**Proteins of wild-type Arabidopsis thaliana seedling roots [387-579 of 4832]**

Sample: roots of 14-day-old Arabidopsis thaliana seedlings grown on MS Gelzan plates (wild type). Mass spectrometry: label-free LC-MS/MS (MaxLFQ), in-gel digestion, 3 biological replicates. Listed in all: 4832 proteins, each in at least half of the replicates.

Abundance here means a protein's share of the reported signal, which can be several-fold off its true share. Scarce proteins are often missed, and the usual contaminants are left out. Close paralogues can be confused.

| Gene | Description | Share (ppm) | Detected in |
| --- | --- | --- | --- |
| ASP1 | Aspartate aminotransferase, mitochondrial | 500 | 3/3 |
| RPT2B | 26S proteasome regulatory subunit 4 homolog B | 500 | 3/3 |
| VDAC3 | Mitochondrial outer membrane protein porin 3 | 490 | 3/3 |
| At5g25754 | Eukaryotic translation initiation factor 3 subunit L | 490 | 3/3 |
| SSL12 | Protein STRICTOSIDINE SYNTHASE-LIKE 12 | 490 | 3/3 |
| PAC1 | Proteasome subunit alpha type-4-A | 490 | 3/3 |
| GRF8 | 14-3-3-like protein G-BOX factor 14 kappa | 490 | 3/3 |
| SPDSYN2 | Spermidine synthase 2 | 490 | 3/3 |
| TKL-2 | Transketolase-2, chloroplastic | 480 | 3/3 |
| ALBA1 |  | 480 | 3/3 |
| TUBB9 | Tubulin beta-9 chain | 480 | 3/3 |
| PIP2-7 | Aquaporin PIP2-7 | 480 | 3/3 |
| SCAMP3 | Secretory carrier-associated membrane protein 3 | 480 | 3/3 |
| CAB3 | LIGHT HARVESTING CHLOROPHYLL A/B BINDING PROTEIN 1.2, chlorophyll A/B binding protein 3 | 480 | 3/3 |
| RPS12A | Small ribosomal subunit protein eS12z | 480 | 3/3 |
| NRS/ER | Bifunctional dTDP-4-dehydrorhamnose 3,5-epimerase/dTDP-4-dehydrorhamnose reductase | 480 | 3/3 |
| NAD7 | NADH dehydrogenase [ubiquinone] iron-sulfur protein 2 | 470 | 3/3 |
| RPL27AC | Large ribosomal subunit protein uL15x | 470 | 3/3 |
| PFK5 | ATP-dependent 6-phosphofructokinase 5, chloroplastic | 470 | 3/3 |
| SKU5 | Monocopper oxidase-like protein SKU5 | 470 | 3/3 |
| VHA-H | V-type proton ATPase subunit H | 470 | 3/3 |
| RACK1C | Small ribosomal subunit protein RACK1x | 460 | 3/3 |
| SAR1B | Small COPII coat GTPase SAR1B | 460 | 3/3 |
| At3g12390 | Nascent polypeptide-associated complex subunit alpha-like protein 1 | 460 | 3/3 |
| CSY4 | Citrate synthase 4, mitochondrial | 460 | 3/3 |
| RPL23AA | Large ribosomal subunit protein uL23z | 460 | 3/3 |
| ACLA-3 | ATP-citrate synthase alpha chain protein 3 | 460 | 3/3 |
| OASA1 | Cysteine synthase 1 | 460 | 3/3 |
| ATPC | ATP synthase subunit gamma, mitochondrial | 460 | 3/3 |
| MPA1 | Puromycin-sensitive aminopeptidase | 450 | 3/3 |
| PER34 | Peroxidase 34 | 450 | 3/3 |
| P23-1 | Co-chaperone protein p23-1 | 450 | 3/3 |
| CDA1 | Cytidine deaminase 1 | 450 | 3/3 |
| PBF1 | Proteasome subunit beta type-1 | 450 | 3/3 |
| EXL2 | Protein EXORDIUM-like 2 | 450 | 3/3 |
| CYC1-2 | Cytochrome c1 2, heme protein, mitochondrial | 450 | 3/3 |
| VEP1 | 3-oxo-Delta(4,5)-steroid 5-beta-reductase | 450 | 3/3 |
| ALDH7B4 | Aldehyde dehydrogenase family 7 member B4 | 450 | 3/3 |
| UGD3 | UDP-glucose 6-dehydrogenase 3 | 440 | 3/3 |
| FQR1 | NAD(P)H dehydrogenase (quinone) FQR1 | 440 | 3/3 |
| APS1 | ATP sulfurylase 1, chloroplastic | 440 | 3/3 |
| PGIP1 | Polygalacturonase inhibitor 1 | 440 | 3/3 |
| HSP90-6 | Heat shock protein 90-6, mitochondrial | 440 | 3/3 |
| At3g62120 | Proline--tRNA ligase, cytoplasmic | 440 | 3/3 |
| OMT1 | Flavone 3'-O-methyltransferase 1 | 440 | 3/3 |
| RPS27D | Small ribosomal subunit protein eS27w | 440 | 3/3 |
| CYP81D4 | cytochrome P450, family 81, subfamily D, polypeptide 4 | 440 | 2/3 |
| At5g13450 | ATP synthase subunit O, mitochondrial | 440 | 3/3 |
| FACT | Fatty alcohol:caffeoyl-CoA acyltransferase | 430 | 3/3 |
| ASP5 | Aspartate aminotransferase, chloroplastic | 430 | 3/3 |
| At2g32520 | Alpha/beta-Hydrolases superfamily protein | 430 | 3/3 |
| SBT4.12 | Subtilisin-like protease SBT4.12 | 430 | 3/3 |
| RPS27AC | Ubiquitin-ribosomal protein eS31x fusion protein | 430 | 3/3 |
| RPS3AB | Small ribosomal subunit protein eS1y | 430 | 3/3 |
| VIP3 | WD repeat-containing protein VIP3 | 430 | 3/3 |
| P5CSA | Delta-1-pyrroline-5-carboxylate synthase A | 430 | 3/3 |
| ANN4 | Annexin D4 | 430 | 3/3 |
| CYP19-1 | Peptidyl-prolyl cis-trans isomerase CYP19-1 | 430 | 3/3 |
| TMN3 | Transmembrane 9 superfamily member 3 | 430 | 3/3 |
| At1g22410 | Phospho-2-dehydro-3-deoxyheptonate aldolase | 430 | 3/3 |
| LYSA2 | Diaminopimelate decarboxylase 2, chloroplastic | 430 | 3/3 |
| ALDH12A1 | Delta-1-pyrroline-5-carboxylate dehydrogenase 12A1, mitochondrial | 420 | 3/3 |
| At5g20950 | Beta-D-glucan exohydrolase-like protein | 420 | 3/3 |
| SEC31B | Protein transport protein SEC31 homolog B | 420 | 3/3 |
| EIF4A3 | Eukaryotic initiation factor 4A-III homolog | 420 | 3/3 |
| CATHB3 | Cathepsin B-like protease 3 | 420 | 3/3 |
| PATL4 | Patellin-4 | 420 | 3/3 |
| THRRS | Threonine--tRNA ligase, mitochondrial 1 | 420 | 3/3 |
| CAND1 | Cullin-associated NEDD8-dissociated protein 1 | 410 | 3/3 |
| ADK2 | Adenosine kinase 2 | 410 | 3/3 |
| At1g01440 | (thale cress) hypothetical protein | 410 | 2/3 |
| ROSY1 | MD-2-related lipid-recognition protein ROSY1 | 410 | 3/3 |
| GDCST | Aminomethyltransferase, mitochondrial | 410 | 3/3 |
| At4g26650 | HnRNP-like protein | 410 | 3/3 |
| KAB1 | Probable voltage-gated potassium channel subunit beta | 410 | 3/3 |
| RABE1A | Ras-related protein RABE1a | 400 | 3/3 |
| SHM2 | Serine hydroxymethyltransferase 2, mitochondrial | 400 | 3/3 |
| PAB4 | Polyadenylate-binding protein 4 | 400 | 3/3 |
| NAD9 | NADH dehydrogenase [ubiquinone] iron-sulfur protein 3 | 400 | 3/3 |
| RPN8A | 26S proteasome non-ATPase regulatory subunit 7 homolog A | 400 | 3/3 |
| FKBP62 | Peptidyl-prolyl cis-trans isomerase FKBP62 | 400 | 3/3 |
| NOP5-2 | Probable nucleolar protein 5-2 | 400 | 3/3 |
| RGP5 | Probable UDP-arabinopyranose mutase 5 | 400 | 3/3 |
| AOC4 | Allene oxide cyclase 4, chloroplastic | 390 | 3/3 |
| RABG3F | Ras-related protein RABG3f | 390 | 3/3 |
| At5g13850 | Nascent polypeptide-associated complex subunit alpha-like protein 3 | 390 | 3/3 |
| RPS23A | Small ribosomal subunit protein uS12z | 390 | 3/3 |
| BCA4 | Beta carbonic anhydrase 4 | 390 | 3/3 |
| At3g20240 | Probable mitochondrial adenine nucleotide transporter BTL1 | 390 | 3/3 |
| RABB1C | Ras-related protein RABB1c | 390 | 3/3 |
| CLPC1 | Chaperone protein ClpC1, chloroplastic | 390 | 3/3 |
| At4g23670 | Bet v I/Major latex protein domain-containing protein | 390 | 3/3 |
| PGD1 | 6-phosphogluconate dehydrogenase, decarboxylating 1, chloroplastic | 390 | 3/3 |
| BGAL6 | Beta-galactosidase 6 | 390 | 3/3 |
| PAF1 | Proteasome subunit alpha type-1-A | 390 | 3/3 |
| CHC2 | Clathrin heavy chain 2 | 390 | 3/3 |
| TIF3I1 | Eukaryotic translation initiation factor 3 subunit I | 390 | 3/3 |
| At3g11710 | Lysine--tRNA ligase, cytoplasmic | 390 | 3/3 |
| At1g29880 | Glycine--tRNA ligase, mitochondrial 1 | 380 | 3/3 |
| SSL9 | Protein STRICTOSIDINE SYNTHASE-LIKE 9 | 380 | 3/3 |
| ACLA-1 | ATP-citrate synthase alpha chain protein 1 | 380 | 3/3 |
| RPS7A | Small ribosomal subunit protein eS7z | 380 | 3/3 |
| PYD1 | Dihydropyrimidine dehydrogenase (NADP(+)), chloroplastic | 380 | 3/3 |
| PER16 | Peroxidase 16 | 380 | 3/3 |
| UBA1 | Ubiquitin-activating enzyme E1 1 | 380 | 3/3 |
| PATL3 | Patellin-3 | 380 | 3/3 |
| DHS1 | Phospho-2-dehydro-3-deoxyheptonate aldolase 1, chloroplastic | 380 | 3/3 |
| accD | Acetyl-coenzyme A carboxylase carboxyl transferase subunit beta, chloroplastic | 380 | 3/3 |
| RPT4A | 26S proteasome regulatory subunit 10B homolog A | 380 | 3/3 |
| DAP1 | M18 aspartyl aminopeptidase2 | 380 | 3/3 |
| CARB | Carbamoyl phosphate synthase arginine-specific large chain, chloroplastic | 380 | 3/3 |
| NTF2 | Nuclear transport factor 2 | 380 | 3/3 |
| MPC1 | Mitochondrial pyruvate carrier 1 | 380 | 3/3 |
| At5g08530 | NADH dehydrogenase [ubiquinone] flavoprotein 1, mitochondrial | 380 | 3/3 |
| At3g08030 | Uncharacterized protein At3g08030 | 370 | 3/3 |
| SDR4 | Short-chain dehydrogenase reductase 4 | 370 | 3/3 |
| ATS3A | Embryo-specific protein ATS3A | 370 | 3/3 |
| PBC1 | Proteasome subunit beta type-3-A | 370 | 3/3 |
| At5g55070 | Dihydrolipoyllysine-residue succinyltransferase component of 2-oxoglutarate dehydrogenase complex 1, mitochondrial | 370 | 3/3 |
| At5g44380 | Berberine bridge enzyme-like 24 | 370 | 3/3 |
| HSP90-5 | Heat shock protein 90-5, chloroplastic | 370 | 3/3 |
| PGI1 | Glucose-6-phosphate isomerase 1, chloroplastic | 370 | 3/3 |
| SBP1 | Selenium-binding protein 1 | 370 | 3/3 |
| HIR3 | Hypersensitive-induced response protein 3 | 370 | 3/3 |
| VHA-B2 | V-type proton ATPase subunit B2 | 370 | 3/3 |
| IDH1 | Isocitrate dehydrogenase [NAD] regulatory subunit 1, mitochondrial | 370 | 3/3 |
| NIR1 | Ferredoxin--nitrite reductase, chloroplastic | 370 | 3/3 |
| AQI | aquaporin interactor | 370 | 3/3 |
| At1g20050 | Probable 3-beta-hydroxysteroid-Delta(8),Delta(7)-isomerase | 370 | 3/3 |
| PER23 | Peroxidase 23 | 370 | 3/3 |
| RPP3B | Large ribosomal subunit protein P3y | 370 | 3/3 |
| BRR2A | DExH-box ATP-dependent RNA helicase DExH12 | 370 | 3/3 |
| PP2A4 | Serine/threonine-protein phosphatase PP2A-4 catalytic subunit | 370 | 3/3 |
| FUM1 | Fumarate hydratase 1, mitochondrial | 360 | 3/3 |
| ACS | Acetyl-coenzyme A synthetase, chloroplastic/glyoxysomal | 360 | 3/3 |
| TENA_E | Bifunctional TENA-E protein | 360 | 3/3 |
| SOT18 | Cytosolic sulfotransferase 18 | 360 | 3/3 |
| SEC23F | Protein transport protein SEC23 F | 360 | 3/3 |
| At4g29270 | Acid phosphatase | 360 | 3/3 |
| IMDH1 | 3-isopropylmalate dehydrogenase 1, chloroplastic | 360 | 3/3 |
| CBR1 | NADH--cytochrome b5 reductase 1 | 360 | 3/3 |
| TIP2-1 | Aquaporin TIP2-1 | 360 | 3/3 |
| RPL27B | Large ribosomal subunit protein eL27y | 360 | 3/3 |
| RPT1A | 26S proteasome regulatory subunit 7 homolog A | 360 | 3/3 |
| PIP1-1 | Aquaporin PIP1-1 | 360 | 3/3 |
| BFRUCT4 | Acid beta-fructofuranosidase 4, vacuolar | 360 | 3/3 |
| At3g26720 | Alpha-mannosidase At3g26720 | 350 | 3/3 |
| DRP2A | Dynamin-2A | 350 | 3/3 |
| RFNR2 | Ferredoxin--NADP reductase, root isozyme 2, chloroplastic | 350 | 3/3 |
| G6PD2 | Glucose-6-phosphate 1-dehydrogenase 2, chloroplastic | 350 | 3/3 |
| CAS | Exportin-2 | 350 | 3/3 |
| TLL1 | ARABIDOPSIS THALIANA TRIACYLGLYCEROL LIPASE-LIKE 1, triacylglycerol lipase-like 1 | 350 | 3/3 |
| At3g55410 | 2-oxoglutarate dehydrogenase, E1 subunit-like protein | 350 | 3/3 |
| RPL36C | Large ribosomal subunit protein eL36x | 350 | 3/3 |
| CCOAOMT1 | Caffeoyl-CoA O-methyltransferase 1 | 350 | 3/3 |
| At2g40290 | Eukaryotic translation initiation factor 2 subunit alpha homolog | 350 | 3/3 |
| OASC | Cysteine synthase, mitochondrial | 350 | 3/3 |
| ALS | Acetolactate synthase, chloroplastic | 350 | 3/3 |
| VSR4 | Vacuolar-sorting receptor 4 | 340 | 3/3 |
| HXK1 | Hexokinase-1 | 340 | 3/3 |
| CCT5 | T-complex protein 1 subunit epsilon | 340 | 3/3 |
| HEXO1 | Beta-hexosaminidase 1 | 340 | 3/3 |
| GDH1 | Glutamate dehydrogenase 1 | 340 | 3/3 |
| TIF3C1 | Eukaryotic translation initiation factor 3 subunit C | 340 | 3/3 |
| ENO1 | Enolase 1, chloroplastic | 340 | 3/3 |
| GLT1 | Glutamate synthase 1 [NADH], chloroplastic | 340 | 3/3 |
| PAD1 | Proteasome subunit alpha type-7-A | 340 | 3/3 |
| CYP705A5 | Cytochrome P450 705A5 | 340 | 3/3 |
| ASP2 | Aspartate aminotransferase, cytoplasmic isozyme 1 | 340 | 3/3 |
| PDIL1-4 | Protein disulfide isomerase-like 1-4 | 340 | 3/3 |
| TPP2 | Tripeptidyl-peptidase 2 | 340 | 3/3 |
| RPL35A | Large ribosomal subunit protein uL29z | 340 | 3/3 |
| GLL23 | Inactive GDSL esterase/lipase-like protein 23 | 340 | 3/3 |
| At5g26710 | Glutamate--tRNA ligase, cytoplasmic | 340 | 3/3 |
| CSY2 | Citrate synthase 2, peroxisomal | 340 | 3/3 |
| RPS10C | Small ribosomal subunit protein eS10x | 340 | 3/3 |
| MTHFR2 | Methylenetetrahydrofolate reductase (NADH) 2 | 340 | 3/3 |
| EBP1 | ERBB-3 BINDING PROTEIN 1 | 330 | 3/3 |
| RPS28A | Small ribosomal subunit protein eS28z/eS28y | 330 | 3/3 |
| CWINV1 | Beta-fructofuranosidase, insoluble isoenzyme CWINV1 | 330 | 3/3 |
| GDI1 | Guanosine nucleotide diphosphate dissociation inhibitor 1 | 330 | 3/3 |
| At5g19510 | Elongation factor 1-beta 2 | 330 | 3/3 |
| NLP3 | Omega-amidase, chloroplastic | 330 | 3/3 |
| GLPK | Glycerol kinase | 330 | 3/3 |
| UGP1 | UTP--glucose-1-phosphate uridylyltransferase 1 | 330 | 3/3 |
| HACL | 2-hydroxyacyl-CoA lyase | 330 | 3/3 |
| CCH | Copper transport protein CCH | 330 | 3/3 |
| PER21 | Peroxidase 21 | 330 | 3/3 |
| BXL7 | Probable beta-D-xylosidase 7 | 330 | 3/3 |
| CATHB2 | Cathepsin B-like protease 2 | 330 | 3/3 |
| MSD1 | Superoxide dismutase [Mn] 1, mitochondrial | 330 | 3/3 |
| UKL2 | Uridine/cytidine kinase UKL1, chloroplastic | 330 | 3/3 |
| RH11 | DEAD-box ATP-dependent RNA helicase 11 | 330 | 3/3 |